PA 36:0

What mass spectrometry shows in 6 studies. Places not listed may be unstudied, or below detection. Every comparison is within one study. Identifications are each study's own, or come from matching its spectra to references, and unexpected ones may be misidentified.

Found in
- blood plasma (Homo sapiens): 2 studies
- RAW264.7 cells (Mus musculus): 1 study
- entorhinal cortex (Mus musculus): 1 study
- primary visual cortex (Mus musculus): 1 study
- activated B cells (Mus musculus): 1 study
- Neuro2A cells (Mus musculus): 1 study

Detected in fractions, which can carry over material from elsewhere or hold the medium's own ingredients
- RAW264.7 cells, dense microsomes (Mus musculus): 1 study
- RAW264.7 cells, mitochondria (Mus musculus): 1 study
- RAW264.7 cells, nucleus (Mus musculus): 1 study
- RAW264.7 cells, plasma membrane (Mus musculus): 1 study

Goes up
- mouse Neuro2A Piezo1-knockout cells transiently transfected with a plasmid | TMEM120A expression vs mock vector | 7x (n=3)